**Schizosaccharomyces pombe lsm3 – LSM complex subunit lsm3**

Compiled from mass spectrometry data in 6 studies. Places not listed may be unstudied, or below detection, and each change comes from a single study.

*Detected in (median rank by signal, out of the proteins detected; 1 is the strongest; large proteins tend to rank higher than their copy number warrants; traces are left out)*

• cultured cells — no. 1100 of 2400 (3 studies, 960 to 1900)

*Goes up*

• phosphate starvation for 12 h vs phosphate-replete medium — culture medium of Schizosaccharomyces pombe cells grown in defined synthetic medium for 12 h — 2.8-fold (n=3)

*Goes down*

• thiamine (6 h, slp1 repression) vs 0 h — fission yeast p41-nmt1:slp1 cells grown in EMM — 1.8-fold (n=4)
• phosphate-free medium for 12 h vs before starvation — Schizosaccharomyces pombe whole-cell lysates — 1.5-fold
• phosphate-free medium for 24 h vs before starvation — Schizosaccharomyces pombe whole-cell lysates — 1.4-fold

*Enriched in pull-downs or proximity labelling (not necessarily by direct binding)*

• Bin3-Protein A pull-down vs untagged control pull-down — Protein A pull-downs from Schizosaccharomyces pombe cells — quantified only in Bin3 bait (n=2)